**PF3D7_0515000 – Pre-mRNA-splicing factor CWC2, putative in Plasmodium falciparum**

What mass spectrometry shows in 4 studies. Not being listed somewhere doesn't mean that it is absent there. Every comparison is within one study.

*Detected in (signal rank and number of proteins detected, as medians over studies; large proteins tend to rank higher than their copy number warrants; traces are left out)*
gametocytes — rank 950 of 4300 (1 study)
cultured cells — rank 990 of 3800 (2 studies, 820 to 1200)
asexual blood stage (Plasmodium falciparum with Homo sapiens) — rank 1900 of 5900 (1 study)
stage V gametocytes — rank 1400 of 2300 (1 study)